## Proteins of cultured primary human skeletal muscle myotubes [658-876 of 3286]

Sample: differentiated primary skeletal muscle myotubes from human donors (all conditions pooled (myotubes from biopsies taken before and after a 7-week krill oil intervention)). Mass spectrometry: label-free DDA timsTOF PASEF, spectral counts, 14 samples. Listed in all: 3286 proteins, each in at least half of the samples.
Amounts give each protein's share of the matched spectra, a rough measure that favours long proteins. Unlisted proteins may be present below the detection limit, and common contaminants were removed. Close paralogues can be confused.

658. COL6A2 (Collagen alpha-2(VI) chain) — 0.041%
659. CAPNS1 (Calpain small subunit 1) — 0.041%
660. MYO1D (Unconventional myosin-Id) — 0.041%
661. TFRC (Transferrin receptor protein 1) — 0.041%
662. ILF2 (Interleukin enhancer-binding factor 2) — 0.041%
663. TTLL12 (Tubulin--tyrosine ligase-like protein 12) — 0.041%
664. PHB1 (Prohibitin 1) — 0.041%
665. PARP1 (Poly [ADP-ribose] polymerase 1) — 0.041%
666. YWHAB (14-3-3 protein beta/alpha) — 0.041%
667. SRPRB (Signal recognition particle receptor subunit beta) — 0.041%
668. COPG2 (Coatomer subunit gamma-2) — 0.041%
669. ARPC2 (Actin-related protein 2/3 complex subunit 2) — 0.041%
670. GNA11 (Guanine nucleotide-binding protein subunit alpha-11) — 0.041%
671. SYNE1 (Nesprin-1) — 0.041%, found in 13 of 14
672. RTCB (RNA-splicing ligase RtcB homolog) — 0.041%
673. CYP1B1 (Cytochrome P450 1B1) — 0.041%
674. CBR1 (Carbonyl reductase [NADPH] 1) — 0.041%
675. UNC45A (Protein unc-45 homolog A) — 0.041%
676. GRHPR (Glyoxylate reductase/hydroxypyruvate reductase) — 0.041%
677. TMSB4X (Thymosin beta-4) — 0.041%
678. ALDH6A1 (Methylmalonate-semialdehyde/malonate-semialdehyde dehydrogenase [acylating], mitochondrial) — 0.04%
679. MPI (Mannose-6-phosphate isomerase) — 0.04%
680. ATP5PO (ATP synthase peripheral stalk subunit OSCP, mitochondrial) — 0.04%
681. PRKAR1A (cAMP-dependent protein kinase type I-alpha regulatory subunit) — 0.04%
682. PRDX4 (Peroxiredoxin-4) — 0.04%
683. FHL1 (Four and a half LIM domains protein 1) — 0.04%
684. CAPZA2 (F-actin-capping protein subunit alpha-2) — 0.04%
685. AP3M1 (AP-3 complex subunit mu-1) — 0.04%
686. COPZ1 (Coatomer subunit zeta-1) — 0.04%
687. SF3B1 (Splicing factor 3B subunit 1) — 0.04%
688. MACROH2A1 (Core histone macro-H2A.1) — 0.04%
689. EIF3E (Eukaryotic translation initiation factor 3 subunit E) — 0.04%, found in 13 of 14
690. HINT1 (Adenosine 5'-monophosphoramidase HINT1) — 0.04%
691. EHD4 (EH domain-containing protein 4) — 0.04%
692. RAN (GTP-binding nuclear protein Ran) — 0.04%
693. GGT5 (Glutathione hydrolase 5 proenzyme) — 0.04%, found in 13 of 14
694. AHCY (Adenosylhomocysteinase) — 0.04%
695. AGPS (Alkyldihydroxyacetonephosphate synthase, peroxisomal) — 0.04%
696. DLAT (Dihydrolipoyllysine-residue acetyltransferase component of pyruvate dehydrogenase complex, mitochondrial) — 0.04%
697. RTRAF (RNA transcription, translation and transport factor protein) — 0.04%
698. MMUT (Methylmalonyl-CoA mutase, mitochondrial) — 0.04%
699. HMGCL (Hydroxymethylglutaryl-CoA lyase, mitochondrial) — 0.04%
700. ICAM1 (Intercellular adhesion molecule 1) — 0.04%
701. NPC1 (NPC intracellular cholesterol transporter 1) — 0.04%
702. RSL1D1 (Ribosomal L1 domain-containing protein 1) — 0.04%
703. ATP5PD (ATP synthase peripheral stalk subunit d, mitochondrial) — 0.04%
704. TUBB4B (Tubulin beta-4B chain) — 0.039%
705. CNN3 (Calponin-3) — 0.039%
706. CLIP1 (CAP-Gly domain-containing linker protein 1) — 0.039%
707. ALDH1B1 (Aldehyde dehydrogenase X, mitochondrial) — 0.039%
708. XPOT (Exportin-T) — 0.039%
709. DHX15 (ATP-dependent RNA helicase DHX15) — 0.039%
710. NAP1L1 (Nucleosome assembly protein 1-like 1) — 0.039%
711. GORASP2 (Golgi reassembly-stacking protein 2) — 0.039%
712. RTCA (RNA 3'-terminal phosphate cyclase) — 0.039%
713. SLC25A11 (Mitochondrial 2-oxoglutarate/malate carrier protein) — 0.039%
714. PRDX2 (Peroxiredoxin-2) — 0.039%
715. CRYZ (Quinone oxidoreductase) — 0.039%
716. TALDO1 (Transaldolase) — 0.039%
717. COPS5 (COP9 signalosome complex subunit 5) — 0.039%
718. ZYX (Zyxin) — 0.039%
719. H4C1 (Histone H4) — 0.039%
720. TRIOBP (TRIO and F-actin-binding protein) — 0.039%
721. AK3 (GTP:AMP phosphotransferase AK3, mitochondrial) — 0.039%
722. ENDOD1 (Endonuclease domain-containing 1 protein) — 0.039%
723. TNS3 (Tensin-3) — 0.039%
724. GBA1 (Lysosomal acid glucosylceramidase) — 0.039%
725. SEC61A1 (Protein transport protein Sec61 subunit alpha isoform 1) — 0.039%
726. EIF3H (Eukaryotic translation initiation factor 3 subunit H) — 0.039%
727. XPNPEP1 (Xaa-Pro aminopeptidase 1) — 0.038%
728. MYH7 (Myosin-7) — 0.038%, found in 7 of 14
729. COLGALT1 (Procollagen galactosyltransferase 1) — 0.038%
730. ECHDC1 (Ethylmalonyl-CoA decarboxylase) — 0.038%
731. CPQ (Carboxypeptidase Q) — 0.038%
732. SFXN1 (Sideroflexin-1) — 0.038%
733. EXOC4 (Exocyst complex component 4) — 0.038%
734. ATP5F1C (ATP synthase F(1) complex subunit gamma, mitochondrial) — 0.038%
735. SNX2 (Sorting nexin-2) — 0.038%
736. CCDC47 (PAT complex subunit CCDC47) — 0.038%
737. PRKCSH (Glucosidase 2 subunit beta) — 0.038%
738. ARMCX2 (Armadillo repeat-containing X-linked protein 2) — 0.038%
739. CKB (Creatine kinase B-type) — 0.038%
740. PPP2CA (Serine/threonine-protein phosphatase 2A catalytic subunit alpha isoform) — 0.038%
741. ATP5PB (ATP synthase peripheral stalk subunit b, mitochondrial) — 0.038%
742. ME2 (NAD-dependent malic enzyme, mitochondrial) — 0.038%
743. RPL23 (Large ribosomal subunit protein uL14) — 0.038%
744. RPS8 (Small ribosomal subunit protein eS8) — 0.038%
745. APRT (Adenine phosphoribosyltransferase) — 0.038%
746. SKIC2 (Superkiller complex protein 2) — 0.038%
747. TPD52L2 (Tumor protein D54) — 0.038%
748. DYNC1I2 (Cytoplasmic dynein 1 intermediate chain 2) — 0.038%
749. IPO9 (Importin-9) — 0.038%
750. NUMA1 (Nuclear mitotic apparatus protein 1) — 0.038%, found in 13 of 14
751. FARSB (Phenylalanine--tRNA ligase beta subunit) — 0.037%
752. PML (Protein PML) — 0.037%
753. PPP1R12A (Protein phosphatase 1 regulatory subunit 12A) — 0.037%
754. PLBD2 (Putative phospholipase B-like 2) — 0.037%
755. ALDH16A1 (Aldehyde dehydrogenase family 16 member A1) — 0.037%
756. IVD (Isovaleryl-CoA dehydrogenase, mitochondrial) — 0.037%
757. HNRNPC (Heterogeneous nuclear ribonucleoproteins C1/C2) — 0.037%
758. QARS1 (Glutamine--tRNA ligase) — 0.037%
759. RASA1 (Ras GTPase-activating protein 1) — 0.037%
760. RAB32 (Ras-related protein Rab-32) — 0.037%
761. EIF3D (Eukaryotic translation initiation factor 3 subunit D) — 0.037%
762. TGFBI (Transforming growth factor-beta-induced protein ig-h3) — 0.037%
763. ECH1 (Delta(3,5)-Delta(2,4)-dienoyl-CoA isomerase, mitochondrial) — 0.037%
764. FBL (rRNA 2'-O-methyltransferase fibrillarin) — 0.037%
765. OPTN (Optineurin) — 0.037%
766. ITPR3 (Inositol 1,4,5-trisphosphate-gated calcium channel ITPR3) — 0.037%
767. RCC1 (Regulator of chromosome condensation) — 0.037%
768. NDUFS3 (NADH dehydrogenase [ubiquinone] iron-sulfur protein 3, mitochondrial) — 0.037%
769. HMOX1 (Heme oxygenase 1) — 0.037%, found in 13 of 14
770. TWF1 (Twinfilin-1) — 0.037%
771. MATR3 (Matrin-3) — 0.037%
772. TPP1 (Tripeptidyl-peptidase 1) — 0.037%
773. OPA1 (Dynamin-like GTPase OPA1, mitochondrial) — 0.037%
774. ALYREF (THO complex subunit 4) — 0.036%
775. NSFL1C (NSFL1 cofactor p47) — 0.036%
776. ADAM10 (Disintegrin and metalloproteinase domain-containing protein 10) — 0.036%
777. IDH3A (Isocitrate dehydrogenase [NAD] subunit alpha, mitochondrial) — 0.036%
778. SAMM50 (Sorting and assembly machinery component 50 homolog) — 0.036%
779. MYL12B (Myosin regulatory light chain 12B) — 0.036%
780. PPP1R7 (Protein phosphatase 1 regulatory subunit 7) — 0.036%
781. COL5A1 (Collagen alpha-1(V) chain) — 0.036%, found in 12 of 14
782. AP2A2 (AP-2 complex subunit alpha-2) — 0.036%
783. ATP13A1 (Endoplasmic reticulum transmembrane helix translocase) — 0.036%
784. ERLIN1 (Erlin-1) — 0.036%
785. HNRNPA3 (Heterogeneous nuclear ribonucleoprotein A3) — 0.036%
786. UCHL3 (Ubiquitin carboxyl-terminal hydrolase isozyme L3) — 0.036%
787. FKBP9 (Peptidyl-prolyl cis-trans isomerase FKBP9) — 0.036%
788. KANK2 (KN motif and ankyrin repeat domain-containing protein 2) — 0.036%
789. AP1B1 (AP-1 complex subunit beta-1) — 0.036%
790. ECI2 (Enoyl-CoA delta isomerase 2) — 0.036%
791. RAP1GDS1 (Rap1 GTPase-GDP dissociation stimulator 1) — 0.036%
792. NDRG1 (Protein NDRG1) — 0.036%
793. RPS7 (Small ribosomal subunit protein eS7) — 0.035%
794. ACADM (Medium-chain specific acyl-CoA dehydrogenase, mitochondrial) — 0.035%
795. MAP1S (Microtubule-associated protein 1S) — 0.035%
796. OAT (Ornithine aminotransferase, mitochondrial) — 0.035%
797. PLOD3 (Multifunctional procollagen lysine hydroxylase and glycosyltransferase LH3) — 0.035%
798. SUCLG2 (Succinate--CoA ligase [GDP-forming] subunit beta, mitochondrial) — 0.035%
799. CPT1A (Carnitine O-palmitoyltransferase 1, liver isoform) — 0.035%
800. CARS1 (Cysteine--tRNA ligase, cytoplasmic) — 0.035%
801. PPA1 (Inorganic pyrophosphatase) — 0.035%
802. BANF1 (Barrier-to-autointegration factor) — 0.035%
803. PSMB4 (Proteasome subunit beta type-4) — 0.035%
804. IKBIP (Inhibitor of nuclear factor kappa-B kinase-interacting protein) — 0.035%
805. TFG (Protein TFG) — 0.035%
806. NUP155 (Nuclear pore complex protein Nup155) — 0.035%
807. KLC1 (Kinesin light chain 1) — 0.035%
808. DHX29 (ATP-dependent RNA helicase DHX29) — 0.035%
809. S100A11 (Protein S100-A11) — 0.035%
810. BCL2L13 (Bcl-2-like protein 13) — 0.035%
811. PPP5C (Serine/threonine-protein phosphatase 5) — 0.035%
812. PNPLA6 (Patatin-like phospholipase domain-containing protein 6) — 0.035%
813. ACOT1 (Acyl-coenzyme A thioesterase 1) — 0.035%
814. RAB3GAP1 (Rab3 GTPase-activating protein catalytic subunit) — 0.035%
815. EIF3F (Eukaryotic translation initiation factor 3 subunit F) — 0.035%
816. APPL1 (DCC-interacting protein 13-alpha) — 0.035%, found in 13 of 14
817. CNP (2',3'-cyclic-nucleotide 3'-phosphodiesterase) — 0.035%, found in 13 of 14
818. NSDHL (Sterol-4-alpha-carboxylate 3-dehydrogenase, decarboxylating) — 0.035%
819. CRYAB (Alpha-crystallin B chain) — 0.034%
820. FLOT2 (Flotillin-2) — 0.034%
821. PNP (Purine nucleoside phosphorylase) — 0.034%
822. ARHGEF1 (Rho guanine nucleotide exchange factor 1) — 0.034%, found in 12 of 14
823. TCIRG1 (V-type proton ATPase 116 kDa subunit a 3) — 0.034%
824. RCN3 (Reticulocalbin-3) — 0.034%
825. S100A16 (Protein S100-A16) — 0.034%
826. CRAT (Carnitine O-acetyltransferase) — 0.034%
827. SEC23IP (SEC23-interacting protein) — 0.034%
828. ABCF1 (ATP-binding cassette sub-family F member 1) — 0.034%
829. CAT (Catalase) — 0.034%
830. NOP2 (28S rRNA (cytosine(4447)-C(5))-methyltransferase) — 0.034%, found in 13 of 14
831. ADA (Adenosine deaminase) — 0.034%, found in 12 of 14
832. RPL18A (Large ribosomal subunit protein eL20) — 0.034%
833. SEL1L (Protein sel-1 homolog 1) — 0.034%
834. MGST3 (Glutathione S-transferase 3, mitochondrial) — 0.034%
835. CBR3 (Carbonyl reductase [NADPH] 3) — 0.034%
836. COTL1 (Coactosin-like protein) — 0.034%
837. MOGS (Mannosyl-oligosaccharide glucosidase) — 0.034%
838. NMT1 (Glycylpeptide N-tetradecanoyltransferase 1) — 0.034%
839. CUL4B (Cullin-4B) — 0.034%, found in 13 of 14
840. TMOD3 (Tropomodulin-3) — 0.034%
841. DERA (Deoxyribose-phosphate aldolase) — 0.034%
842. AIFM1 (Apoptosis-inducing factor 1, mitochondrial) — 0.034%
843. GPX8 (Probable glutathione peroxidase 8) — 0.034%
844. U2AF2 (Splicing factor U2AF 65 kDa subunit) — 0.034%, found in 13 of 14
845. EEF1D (Elongation factor 1-delta) — 0.034%
846. HLA-A (HLA class I histocompatibility antigen, A alpha chain) — 0.034%
847. CSTB (Cystatin-B) — 0.034%
848. ATAD3A (ATPase family AAA domain-containing protein 3A) — 0.034%
849. TBCD (Tubulin-specific chaperone D) — 0.034%
850. PRKACA (cAMP-dependent protein kinase catalytic subunit alpha) — 0.034%
851. RRAS (Ras-related protein R-Ras) — 0.034%
852. RAD23B (UV excision repair protein RAD23 homolog B) — 0.034%
853. EFEMP1 (EGF-containing fibulin-like extracellular matrix protein 1) — 0.033%
854. LGALS3 (Galectin-3) — 0.033%
855. CMPK1 (UMP-CMP kinase) — 0.033%
856. CSDE1 (Cold shock domain-containing protein E1) — 0.033%
857. LAMTOR1 (Ragulator complex protein LAMTOR1) — 0.033%
858. PTPN1 (Tyrosine-protein phosphatase non-receptor type 1) — 0.033%
859. CLINT1 (Clathrin interactor 1) — 0.033%
860. PCCB (Propionyl-CoA carboxylase beta chain, mitochondrial) — 0.033%
861. EPS8 (Epidermal growth factor receptor kinase substrate 8) — 0.033%
862. FKBP15 (FK506-binding protein 15) — 0.033%, found in 13 of 14
863. ATXN10 (Ataxin-10) — 0.033%
864. CALU (Calumenin) — 0.033%
865. ACADSB (Short/branched chain specific acyl-CoA dehydrogenase, mitochondrial) — 0.033%
866. CSRP1 (Cysteine and glycine-rich protein 1) — 0.033%
867. BCAP31 (B-cell receptor-associated protein 31) — 0.033%
868. HNRNPUL1 (Heterogeneous nuclear ribonucleoprotein U-like protein 1) — 0.033%
869. ITGA5 (Integrin alpha-5) — 0.033%
870. MCCC1 (Methylcrotonoyl-CoA carboxylase subunit alpha, mitochondrial) — 0.033%
871. PPP2R2A (Serine/threonine-protein phosphatase 2A 55 kDa regulatory subunit B alpha isoform) — 0.033%
872. EIF2B1 (Translation initiation factor eIF2B subunit alpha) — 0.033%
873. HNRNPR (Heterogeneous nuclear ribonucleoprotein R) — 0.033%
874. RPL18 (Large ribosomal subunit protein eL18) — 0.033%
875. DNAJB4 (DnaJ homolog subfamily B member 4) — 0.033%
876. RPS14 (Small ribosomal subunit protein uS11) — 0.033%